**HAX1 – HCLS1-associated protein X-1 in Bos taurus**

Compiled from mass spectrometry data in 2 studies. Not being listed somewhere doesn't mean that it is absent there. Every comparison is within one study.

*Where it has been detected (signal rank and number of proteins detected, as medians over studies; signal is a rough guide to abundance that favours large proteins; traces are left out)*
myoblasts; no. 2000 of 4800 (1 study)
kidney; no. 3000 of 5200 (1 study)

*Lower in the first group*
primary bovine myoblast lines derived from skeletal muscle and expanded in culture; conventional differentiation medium vs undifferentiated myoblasts in myoblast medium: 1.4-fold (n=2)